**LOC101247151, Uncharacterized protein, Solanum lycopersicum [A0A3Q7HZV3]**

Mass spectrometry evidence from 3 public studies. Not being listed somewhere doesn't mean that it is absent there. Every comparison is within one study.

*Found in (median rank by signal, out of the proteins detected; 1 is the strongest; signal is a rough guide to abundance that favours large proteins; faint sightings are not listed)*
- stamen; no. 7 of 2100 (1 study)
- leaf; no. 520 of 2100 (1 study)

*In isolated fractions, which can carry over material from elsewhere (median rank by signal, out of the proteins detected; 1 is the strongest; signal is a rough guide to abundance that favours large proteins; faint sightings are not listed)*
- phloem exudate; no. 140 of 1900 (1 study)